LOC100779711 (Eukaryotic translation initiation factor 3 subunit B) in Glycine max [I1JK05]

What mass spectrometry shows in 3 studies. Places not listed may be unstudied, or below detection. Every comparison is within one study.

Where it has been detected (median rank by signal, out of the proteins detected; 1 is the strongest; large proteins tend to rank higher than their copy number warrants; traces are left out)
- root	rank 310 of 5500 (1 study)
- seed	rank 870 of 3500 (1 study)
- leaf	rank 2700 of 7200 (1 study)